DMAC2L (Distal membrane arm assembly component 2 like), Equus caballus

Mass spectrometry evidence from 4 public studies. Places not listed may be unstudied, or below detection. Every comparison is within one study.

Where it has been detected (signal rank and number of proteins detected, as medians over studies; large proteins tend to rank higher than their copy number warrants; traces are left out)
• left atrium	#1100 of 2800 (2 studies, 430 to 1700)
• right atrium	#1500 of 3000 (1 study)
• superficial digital flexor tendon	#2000 of 4600 (1 study)
• left ventricle	#1600 of 2700 (1 study)
• articular cartilage	#1800 of 3000 (1 study)
• common digital extensor tendon	#2100 of 3800 (1 study)
• deep digital flexor tendon	#2200 of 3900 (1 study)